# Proteome of human neocortex-derived neuroepithelial stem cells [1-404 of 3234]

Neuroepithelial stem (NES) cells are self-renewing neural progenitors, here derived from human developing neocortex and expanded in culture. They can be differentiated into cortical neurons over several months. In this study they are the starting point for following the switch from glycolysis to oxidative phosphorylation during neuronal maturation.

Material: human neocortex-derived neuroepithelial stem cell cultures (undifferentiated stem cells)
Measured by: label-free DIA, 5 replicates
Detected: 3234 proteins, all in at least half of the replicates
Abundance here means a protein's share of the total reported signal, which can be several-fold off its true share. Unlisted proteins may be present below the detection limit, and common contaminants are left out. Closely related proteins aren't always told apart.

VIM Vimentin: 1.2%
GAPDH Glyceraldehyde-3-phosphate dehydrogenase: 1.1%
PKM Pyruvate kinase PKM: 1%
ENO1 Alpha-enolase: 0.86%
LGALS1 Galectin-1: 0.77%
FLNA Filamin-A: 0.75%
HSP90AB1 Heat shock protein HSP 90-beta: 0.73%
TUBB Tubulin beta chain: 0.72%
HSPA8 Heat shock cognate 71 kDa protein: 0.7%
FABP7 Fatty acid-binding protein, brain: 0.69%
TPI1 Triosephosphate isomerase: 0.67%
PFN1 Profilin-1: 0.66%
HSP90B1 Endoplasmin: 0.62%
HNRNPA2B1 Heterogeneous nuclear ribonucleoproteins A2/B1: 0.59%
TKT Transketolase: 0.58%
ANXA2 Annexin A2: 0.56%
EEF2 Elongation factor 2: 0.56%
H1-5 Histone H1.5: 0.55%
LDHB L-lactate dehydrogenase B chain: 0.55%
RAN GTP-binding nuclear protein Ran: 0.52%
ATP5F1A ATP synthase F(1) complex subunit alpha, mitochondrial: 0.47%
HSPB1 Heat shock protein beta-1: 0.46%
PRDX1 Peroxiredoxin-1: 0.46%
CKB Creatine kinase B-type: 0.45%
HNRNPK Heterogeneous nuclear ribonucleoprotein K: 0.41%
PGD 6-phosphogluconate dehydrogenase, decarboxylating: 0.4%
CFL1 Cofilin-1: 0.39%
LDHA L-lactate dehydrogenase A chain: 0.38%
MYL6 Myosin light polypeptide 6: 0.38%
PPIA Peptidyl-prolyl cis-trans isomerase A: 0.38%
YWHAZ 14-3-3 protein zeta/delta: 0.37%
HSP90AB3P Putative heat shock protein HSP 90-beta-3: 0.37%
RPSA Small ribosomal subunit protein uS2: 0.36%
PPIB Peptidyl-prolyl cis-trans isomerase B: 0.35%
CALD1 Caldesmon: 0.35%
HSPA5 Endoplasmic reticulum chaperone BiP: 0.35%
ANXA5 Annexin A5: 0.34%
ALDOA Fructose-bisphosphate aldolase A: 0.34%
UCHL1 Ubiquitin carboxyl-terminal hydrolase isozyme L1: 0.33%
PARK7 Parkinson disease protein 7: 0.33%
MYH9 Myosin-9: 0.33%
LMNA Prelamin-A/C: 0.32%
NES Nestin: 0.32%
GSTP1 Glutathione S-transferase P: 0.32%
RPL18 Large ribosomal subunit protein eL18: 0.31%
RPL27A Large ribosomal subunit protein uL15: 0.31%
EEF1G Elongation factor 1-gamma: 0.3%
MIF Macrophage migration inhibitory factor: 0.29%
RPS3 Small ribosomal subunit protein uS3: 0.29%
SLC25A3 Solute carrier family 25 member 3: 0.29%
DSTN Destrin: 0.28%
RPL22 Large ribosomal subunit protein eL22: 0.27%
PRDX2 Peroxiredoxin-2: 0.27%
TRAP1 Heat shock protein 75 kDa, mitochondrial: 0.26%
HSPE1 10 kDa heat shock protein, mitochondrial: 0.26%
PDIA4 Protein disulfide-isomerase A4: 0.26%
CLIC1 Chloride intracellular channel protein 1: 0.26%
VCP Transitional endoplasmic reticulum ATPase: 0.25%
HNRNPCL2 Heterogeneous nuclear ribonucleoprotein C-like 2: 0.25%
PGK1 Phosphoglycerate kinase 1: 0.25%
HNRNPD Heterogeneous nuclear ribonucleoprotein D0: 0.25%
RPS2 Small ribosomal subunit protein uS5: 0.25%
HNRNPC Heterogeneous nuclear ribonucleoproteins C1/C2: 0.24%
P4HB Protein disulfide-isomerase: 0.24%
ANXA1 Annexin A1: 0.23%
ATP5F1B ATP synthase F(1) complex subunit beta, mitochondrial: 0.23%
NCL Nucleolin: 0.23%
FASN Fatty acid synthase: 0.23%
H4C1 Histone H4: 0.23%
PDIA3 Protein disulfide-isomerase A3: 0.23%
WDR1 WD repeat-containing protein 1: 0.22%
HSP90AA1 Heat shock protein HSP 90-alpha: 0.22%
MDH2 Malate dehydrogenase, mitochondrial: 0.22%
RAB33B Ras-related protein Rab-33B: 0.22%
VCL Vinculin: 0.22%
UBA1 Ubiquitin-like modifier-activating enzyme 1: 0.22%
EIF4A1 Eukaryotic initiation factor 4A-I: 0.22%
YWHAQ 14-3-3 protein theta: 0.22%
RAB15 Ras-related protein Rab-15: 0.22%
HSP90B2P Putative endoplasmin-like protein: 0.21%
TUBB4B Tubulin beta-4B chain: 0.21%
CLTC Clathrin heavy chain 1: 0.21%
MARCKS Myristoylated alanine-rich C-kinase substrate: 0.21%
RPS18 Small ribosomal subunit protein uS13: 0.21%
RPLP0 Large ribosomal subunit protein uL10: 0.21%
RPL13 Large ribosomal subunit protein eL13: 0.21%
HNRNPU Heterogeneous nuclear ribonucleoprotein U: 0.21%
NQO1 NAD(P)H dehydrogenase [quinone] 1: 0.21%
CCT3 T-complex protein 1 subunit gamma: 0.2%
RPS12 Small ribosomal subunit protein eS12: 0.2%
RPS14 Small ribosomal subunit protein uS11: 0.2%
VDAC1 Non-selective voltage-gated ion channel VDAC1: 0.2%
PRDX6 Peroxiredoxin-6: 0.2%
RPS25 Small ribosomal subunit protein eS25: 0.2%
TPM1 Tropomyosin alpha-1 chain: 0.2%
RPL6 Large ribosomal subunit protein eL6: 0.2%
SERPINH1 Serpin H1: 0.2%
ARHGDIA Rho GDP-dissociation inhibitor 1: 0.2%
PEBP1 Phosphatidylethanolamine-binding protein 1: 0.2%
FSCN1 Fascin: 0.19%
HSPD1 60 kDa heat shock protein, mitochondrial: 0.19%
RPL7 Large ribosomal subunit protein uL30: 0.19%
RPS6 Small ribosomal subunit protein eS6: 0.19%
RPS3A Small ribosomal subunit protein eS1: 0.19%
VDAC2 Non-selective voltage-gated ion channel VDAC2: 0.19%
ANXA6 Annexin A6: 0.19%
YWHAE 14-3-3 protein epsilon: 0.18%
RPS9 Small ribosomal subunit protein uS4: 0.18%
PDIA6 Protein disulfide-isomerase A6: 0.18%
PCBP1 Poly(rC)-binding protein 1: 0.18%
MDH1 Malate dehydrogenase, cytoplasmic: 0.18%
TALDO1 Transaldolase: 0.18%
SRSF1 Serine/arginine-rich splicing factor 1: 0.18%
MAP4 Microtubule-associated protein 4: 0.17%
YWHAG 14-3-3 protein gamma: 0.17%
GANAB Neutral alpha-glucosidase AB: 0.17%
MAP1B Microtubule-associated protein 1B: 0.17%
ACTN1 Alpha-actinin-1: 0.17%
G6PD Glucose-6-phosphate 1-dehydrogenase: 0.17%
RAB35 Ras-related protein Rab-35: 0.17%
RPL24 Large ribosomal subunit protein eL24: 0.17%
CAP1 Adenylyl cyclase-associated protein 1: 0.16%
PFKP ATP-dependent 6-phosphofructokinase, platelet type: 0.16%
RPLP2 Large ribosomal subunit protein P2: 0.16%
MYL12A Myosin regulatory light chain 12A: 0.16%
CCT8 T-complex protein 1 subunit theta: 0.16%
EEF1D Elongation factor 1-delta: 0.16%
TPM4 Tropomyosin alpha-4 chain: 0.16%
EZR Ezrin: 0.16%
TAGLN2 Transgelin-2: 0.16%
RPS15A Small ribosomal subunit protein uS8: 0.16%
CNN3 Calponin-3: 0.16%
RPS16 Small ribosomal subunit protein uS9: 0.15%
RACK1 Small ribosomal subunit protein RACK1: 0.15%
HSPA9 Stress-70 protein, mitochondrial: 0.15%
RPL27 Large ribosomal subunit protein eL27: 0.15%
CCT7 T-complex protein 1 subunit eta: 0.15%
PFN2 Profilin-2: 0.15%
PTGES3 Prostaglandin E synthase 3: 0.15%
LMNB1 Lamin-B1: 0.15%
RPL8 Large ribosomal subunit protein uL2: 0.15%
RPL18A Large ribosomal subunit protein eL20: 0.15%
TCP1 T-complex protein 1 subunit alpha: 0.14%
CCT5 T-complex protein 1 subunit epsilon: 0.14%
TXN Thioredoxin: 0.14%
RPS4X Small ribosomal subunit protein eS4, X isoform: 0.14%
UBE2N Ubiquitin-conjugating enzyme E2 N: 0.14%
RPL10A Large ribosomal subunit protein uL1: 0.14%
RPN2 Dolichyl-diphosphooligosaccharide--protein glycosyltransferase subunit 2: 0.14%
RPL12 Large ribosomal subunit protein uL11: 0.14%
CCT6A T-complex protein 1 subunit zeta: 0.14%
PALLD Palladin: 0.14%
ARPC4 Actin-related protein 2/3 complex subunit 4: 0.14%
CCT4 T-complex protein 1 subunit delta: 0.14%
GDI2 Rab GDP dissociation inhibitor beta: 0.13%
YWHAB 14-3-3 protein beta/alpha: 0.13%
RPL7A Large ribosomal subunit protein eL8: 0.13%
SFPQ Splicing factor, proline- and glutamine-rich: 0.13%
DPYSL2 Dihydropyrimidinase-related protein 2: 0.13%
RPL30 Large ribosomal subunit protein eL30: 0.13%
PLD3 5'-3' exonuclease PLD3: 0.13%
MYL6B Myosin light chain 6B: 0.13%
HNRNPM Heterogeneous nuclear ribonucleoprotein M: 0.13%
GNB1 Guanine nucleotide-binding protein G(I)/G(S)/G(T) subunit beta-1: 0.13%
STIP1 Stress-induced-phosphoprotein 1: 0.13%
ELAVL1 ELAV-like protein 1: 0.13%
RAB7A Ras-related protein Rab-7a: 0.13%
TUBB2B Tubulin beta-2B chain: 0.13%
TUFM Elongation factor Tu, mitochondrial: 0.13%
SLC25A5 ADP/ATP translocase 2: 0.13%
RPL4 Large ribosomal subunit protein uL4: 0.13%
MYH10 Myosin-10: 0.13%
FHL1 Four and a half LIM domains protein 1: 0.13%
RPS13 Small ribosomal subunit protein uS15: 0.13%
PGAM1 Phosphoglycerate mutase 1: 0.13%
RPL31 Large ribosomal subunit protein eL31: 0.12%
ACTN4 Alpha-actinin-4: 0.12%
RPL14 Large ribosomal subunit protein eL14: 0.12%
RPL23A Large ribosomal subunit protein uL23: 0.12%
RPS8 Small ribosomal subunit protein eS8: 0.12%
TUBA4B Tubulin-like protein alpha-4B: 0.12%, seen in 3 of 5
RPL11 Large ribosomal subunit protein uL5: 0.12%
CTSD Cathepsin D: 0.12%
ANP32A Acidic leucine-rich nuclear phosphoprotein 32 family member A: 0.12%
DBN1 Drebrin: 0.12%
RPL15 Large ribosomal subunit protein eL15: 0.12%
PSMA7 Proteasome subunit alpha type-7: 0.12%
SUB1 Activated RNA polymerase II transcriptional coactivator p15: 0.12%
RPN1 Dolichyl-diphosphooligosaccharide--protein glycosyltransferase subunit 1: 0.11%
RPS11 Small ribosomal subunit protein uS17: 0.11%
RPS26 Small ribosomal subunit protein eS26: 0.11%
PRMT1 Protein arginine N-methyltransferase 1: 0.11%
RNH1 Ribonuclease inhibitor: 0.11%
RTN4 Reticulon-4: 0.11%
CS Citrate synthase, mitochondrial: 0.11%
RPL5 Large ribosomal subunit protein uL18: 0.11%
DDOST Dolichyl-diphosphooligosaccharide--protein glycosyltransferase 48 kDa subunit: 0.11%
AHCY Adenosylhomocysteinase: 0.11%
MSN Moesin: 0.11%
SND1 Staphylococcal nuclease domain-containing protein 1: 0.11%
DHX9 ATP-dependent RNA helicase A: 0.11%
ARF4 ADP-ribosylation factor 4: 0.11%
GDI1 Rab GDP dissociation inhibitor alpha: 0.11%
LRRC59 Leucine-rich repeat-containing protein 59: 0.11%
ATP1A1 Sodium/potassium-transporting ATPase subunit alpha-1: 0.11%
PSMA4 Proteasome subunit alpha type-4: 0.11%
RPS20 Small ribosomal subunit protein uS10: 0.11%
GNA13 Guanine nucleotide-binding protein subunit alpha-13: 0.11%
GNAI2 Guanine nucleotide-binding protein G(i) subunit alpha-2: 0.1%
HSPA1B Heat shock 70 kDa protein 1B: 0.1%
KPNB1 Importin subunit beta-1: 0.1%
MTHFD1 C-1-tetrahydrofolate synthase, cytoplasmic: 0.1%
KHSRP Far upstream element-binding protein 2: 0.1%
RPL19 Large ribosomal subunit protein eL19: 0.1%
GNA12 Guanine nucleotide-binding protein subunit alpha-12: 0.1%
HNRNPL Heterogeneous nuclear ribonucleoprotein L: 0.1%
CCT2 T-complex protein 1 subunit beta: 0.1%
XRCC6 X-ray repair cross-complementing protein 6: 0.1%
CALR Calreticulin: 0.1%
CRMP1 Dihydropyrimidinase-related protein 1: 0.099%
NACA Nascent polypeptide-associated complex subunit alpha, muscle-specific form: 0.099%
STMN1 Stathmin: 0.099%
YBX1 Y-box-binding protein 1: 0.098%
RPS21 Small ribosomal subunit protein eS21: 0.098%
SLC25A6 ADP/ATP translocase 3: 0.098%
TPM3 Tropomyosin alpha-3 chain: 0.098%
EEF1A1 Elongation factor 1-alpha 1: 0.098%
HK1 Hexokinase-1: 0.097%
PA2G4 Proliferation-associated protein 2G4: 0.097%
H1-2 Histone H1.2: 0.097%
ILF2 Interleukin enhancer-binding factor 2: 0.096%
ADH5 Alcohol dehydrogenase class-3: 0.096%
DHCR7 7-dehydrocholesterol reductase: 0.096%
PCNA Proliferating cell nuclear antigen: 0.096%
PHB2 Prohibitin-2: 0.095%
HINT1 Adenosine 5'-monophosphoramidase HINT1: 0.095%
GOT2 Aspartate aminotransferase, mitochondrial: 0.095%
GART Trifunctional purine biosynthetic protein adenosine-3: 0.094%
GLUD1 Glutamate dehydrogenase 1, mitochondrial: 0.094%
TUBB6 Tubulin beta-6 chain: 0.094%
CSRP2 Cysteine and glycine-rich protein 2: 0.093%
SEPTIN9 Septin-9: 0.093%
CAPNS1 Calpain small subunit 1: 0.092%
CCT6B T-complex protein 1 subunit zeta-2: 0.092%
GLO1 Lactoylglutathione lyase: 0.092%
SCRN1 Secernin-1: 0.091%
CALU Calumenin: 0.091%
PSMA8 Proteasome subunit alpha-type 8: 0.091%
UQCRC1 Cytochrome b-c1 complex subunit 1, mitochondrial: 0.091%
CSRP1 Cysteine and glycine-rich protein 1: 0.091%
FUBP1 Far upstream element-binding protein 1: 0.09%
RPS19 Small ribosomal subunit protein eS19: 0.09%
ILF3 Interleukin enhancer-binding factor 3: 0.09%
ST13 Hsc70-interacting protein: 0.089%
ARPC5 Actin-related protein 2/3 complex subunit 5: 0.089%
PHGDH D-3-phosphoglycerate dehydrogenase: 0.089%
PSMB6 Proteasome subunit beta type-6: 0.089%
HADHB Trifunctional enzyme subunit beta, mitochondrial: 0.088%
RPS5 Small ribosomal subunit protein uS7: 0.088%
PSMB1 Proteasome subunit beta type-1: 0.088%
PSAT1 Phosphoserine aminotransferase: 0.088%
COL14A1 Collagen alpha-1(XIV) chain: 0.088%
TXNDC5 Thioredoxin domain-containing protein 5: 0.087%
RPL3 Large ribosomal subunit protein uL3: 0.086%
ACOT7 Cytosolic acyl coenzyme A thioester hydrolase: 0.086%
CORO1C Coronin-1C: 0.085%
DDAH1 N(G),N(G)-dimethylarginine dimethylaminohydrolase 1: 0.084%
CAPZB F-actin-capping protein subunit beta: 0.084%
SARNP SAP domain-containing ribonucleoprotein: 0.084%
RPL23 Large ribosomal subunit protein uL14: 0.084%
FKBP3 Peptidyl-prolyl cis-trans isomerase FKBP3: 0.083%
EEF1B2 Elongation factor 1-beta: 0.083%
SRSF7 Serine/arginine-rich splicing factor 7: 0.083%
PRKCSH Glucosidase 2 subunit beta: 0.083%
SOD1 Superoxide dismutase [Cu-Zn]: 0.083%
ACLY ATP-citrate synthase: 0.083%
TXNRD1 Thioredoxin reductase 1, cytoplasmic: 0.083%
MAPK1 Mitogen-activated protein kinase 1: 0.082%
PRDX3 Thioredoxin-dependent peroxide reductase, mitochondrial: 0.082%
COTL1 Coactosin-like protein: 0.082%
PAFAH1B3 Platelet-activating factor acetylhydrolase IB subunit alpha1: 0.081%
APEX1 DNA repair nuclease/redox regulator APEX1: 0.08%
PDLIM7 PDZ and LIM domain protein 7: 0.08%
PHB1 Prohibitin 1: 0.08%
CTNNA1 Catenin alpha-1: 0.079%
KIF5B Kinesin-1 heavy chain: 0.079%
PSMA6 Proteasome subunit alpha type-6: 0.079%
RPL13A Large ribosomal subunit protein uL13: 0.079%
TBCB Tubulin-folding cofactor B: 0.079%
ACAA2 3-ketoacyl-CoA thiolase, mitochondrial: 0.078%
CAND1 Cullin-associated NEDD8-dissociated protein 1: 0.078%
EMD Emerin: 0.078%
RUVBL2 RuvB-like 2: 0.077%
DYNC1H1 Cytoplasmic dynein 1 heavy chain 1: 0.077%
TFG Protein TFG: 0.077%
SYNCRIP Heterogeneous nuclear ribonucleoprotein Q: 0.077%
SEC61A1 Protein transport protein Sec61 subunit alpha isoform 1: 0.077%
MACROH2A1 Core histone macro-H2A.1: 0.076%
PPA1 Inorganic pyrophosphatase: 0.076%
EIF2S1 Eukaryotic translation initiation factor 2 subunit 1: 0.076%
CALM1 Calmodulin-1: 0.075%
PAICS Bifunctional phosphoribosylaminoimidazole carboxylase/phosphoribosylaminoimidazole succinocarboxamide synthetase: 0.075%
IMMT MICOS complex subunit MIC60: 0.074%
PABPC1 Polyadenylate-binding protein 1: 0.074%
DPYSL3 Dihydropyrimidinase-related protein 3: 0.073%
SRSF8 Serine/arginine-rich splicing factor 8: 0.072%
TLN1 Talin-1: 0.072%
CTSB Cathepsin B: 0.072%
DDX5 Probable ATP-dependent RNA helicase DDX5: 0.071%
CANX Calnexin: 0.071%
ESD S-formylglutathione hydrolase: 0.071%
SEPTIN11 Septin-11: 0.071%
OCIAD2 OCIA domain-containing protein 2: 0.071%
APMAP Adipocyte plasma membrane-associated protein: 0.07%
TARS1 Threonine--tRNA ligase 1, cytoplasmic: 0.07%
TMX1 Thioredoxin-related transmembrane protein 1: 0.07%
RPS7 Small ribosomal subunit protein eS7: 0.07%
TXNDC17 Thioredoxin domain-containing protein 17: 0.07%
CD59 CD59 glycoprotein: 0.07%
HSPA4 Heat shock 70 kDa protein 4: 0.07%
DAD1 Dolichyl-diphosphooligosaccharide--protein glycosyltransferase subunit DAD1: 0.069%
PDLIM5 PDZ and LIM domain protein 5: 0.068%
GNAS Guanine nucleotide-binding protein G(s) subunit alpha isoforms XLas: 0.068%
CTTN Src substrate cortactin: 0.068%
HNRNPA3 Heterogeneous nuclear ribonucleoprotein A3: 0.067%
VDAC3 Non-selective voltage-gated ion channel VDAC3: 0.067%
VPS35 Vacuolar protein sorting-associated protein 35: 0.067%
CAT Catalase: 0.067%
ACTR3 Actin-related protein 3: 0.066%
IQGAP1 Ras GTPase-activating-like protein IQGAP1: 0.066%
NHERF1 Na(+)/H(+) exchange regulatory cofactor NHE-RF1: 0.066%
SHMT2 Serine hydroxymethyltransferase, mitochondrial: 0.066%
CNDP2 Cytosolic non-specific dipeptidase: 0.066%
RPS28 Small ribosomal subunit protein eS28: 0.066%
RPL35 Large ribosomal subunit protein uL29: 0.065%
AHNAK Neuroblast differentiation-associated protein AHNAK: 0.065%
SF3B3 Splicing factor 3B subunit 3: 0.065%
YWHAH 14-3-3 protein eta: 0.065%
EPHX1 Epoxide hydrolase 1: 0.065%
PRDX5 Peroxiredoxin-5, mitochondrial: 0.064%
ALDH7A1 Alpha-aminoadipic semialdehyde dehydrogenase: 0.064%
LAMP1 Lysosome-associated membrane glycoprotein 1: 0.064%
PCBP2 Poly(rC)-binding protein 2: 0.064%
COPB2 Coatomer subunit beta': 0.064%
PLIN3 Perilipin-3: 0.064%
FKBP9 Peptidyl-prolyl cis-trans isomerase FKBP9: 0.064%
HSD17B10 3-hydroxyacyl-CoA dehydrogenase type-2: 0.064%
GNB2 Guanine nucleotide-binding protein G(I)/G(S)/G(T) subunit beta-2: 0.064%
SCARB2 Lysosome membrane protein 2: 0.064%
PSMC2 26S proteasome regulatory subunit 7: 0.063%
RHOQ Rho-related GTP-binding protein RhoQ: 0.063%
RALY RNA-binding protein Raly: 0.063%
COPA Coatomer subunit alpha: 0.062%
PSAP Prosaposin: 0.062%
LSS Lanosterol synthase: 0.062%
AKR1B1 Aldo-keto reductase family 1 member B1: 0.062%
EIF2S3 Eukaryotic translation initiation factor 2 subunit 3: 0.062%
PRMT8 Protein arginine N-methyltransferase 8: 0.062%
HADHA Trifunctional enzyme subunit alpha, mitochondrial: 0.061%
SET Protein SET: 0.061%
EIF4A3 Eukaryotic initiation factor 4A-III: 0.061%
ATP6V1B2 V-type proton ATPase subunit B, brain isoform: 0.061%
HMGB1 High mobility group protein B1: 0.061%
ATP5F1C ATP synthase F(1) complex subunit gamma, mitochondrial: 0.061%
SUGT1 Protein SGT1 homolog: 0.061%
GNS N-acetylglucosamine-6-sulfatase: 0.061%
CFL2 Cofilin-2: 0.06%
ACTR2 Actin-related protein 2: 0.06%
BZW1 eIF5-mimic protein 2: 0.06%
HYOU1 Hypoxia up-regulated protein 1: 0.06%
HNRNPDL Heterogeneous nuclear ribonucleoprotein D-like: 0.06%
ARCN1 Coatomer subunit delta: 0.06%
CAPN2 Calpain-2 catalytic subunit: 0.06%
ECH1 Delta(3,5)-Delta(2,4)-dienoyl-CoA isomerase, mitochondrial: 0.06%
SNRNP70 U1 small nuclear ribonucleoprotein 70 kDa: 0.059%
RPL35A Large ribosomal subunit protein eL33: 0.059%
LASP1 LIM and SH3 domain protein 1: 0.059%
CD44 CD44 antigen: 0.059%
NPM1 Nucleophosmin: 0.059%
ACO2 Aconitate hydratase, mitochondrial: 0.059%
IDH1 Isocitrate dehydrogenase [NADP] cytoplasmic: 0.059%
PSMB5 Proteasome subunit beta type-5: 0.059%
PSMA3 Proteasome subunit alpha type-3: 0.058%
PSMD13 26S proteasome non-ATPase regulatory subunit 13: 0.058%
SLC25A1 Tricarboxylate transport protein, mitochondrial: 0.058%
BSG Basigin: 0.058%
ACAT2 Acetyl-CoA acetyltransferase, cytosolic: 0.058%
HNRNPUL2 Heterogeneous nuclear ribonucleoprotein U-like protein 2: 0.058%
LPCAT2 Lysophosphatidylcholine acyltransferase 2: 0.058%
EWSR1 RNA-binding protein EWS: 0.058%
RPL36 Large ribosomal subunit protein eL36: 0.058%
FDFT1 Squalene synthase: 0.058%
TMPO Lamina-associated polypeptide 2, isoforms beta/gamma: 0.058%
NASP Nuclear autoantigenic sperm protein: 0.058%
HADH Hydroxyacyl-coenzyme A dehydrogenase, mitochondrial: 0.057%
PGRMC1 Membrane-associated progesterone receptor component 1: 0.057%
SMS Spermine synthase: 0.057%
LMNB2 Lamin-B2: 0.057%
ZYX Zyxin: 0.056%
LIMA1 LIM domain and actin-binding protein 1: 0.056%
RUVBL1 RuvB-like 1: 0.056%
CPNE1 Copine-1: 0.056%
NUDC Nuclear migration protein nudC: 0.056%
ERP29 Endoplasmic reticulum resident protein 29: 0.056%

Glycolytic enzymes dominate the top ranks: GAPDH, pyruvate kinase, alpha-enolase, triosephosphate isomerase, aldolase A and both lactate dehydrogenase chains. This fits the glycolytic metabolism of proliferating progenitors. Vimentin, nestin and FABP7 mark the cells as neural progenitors.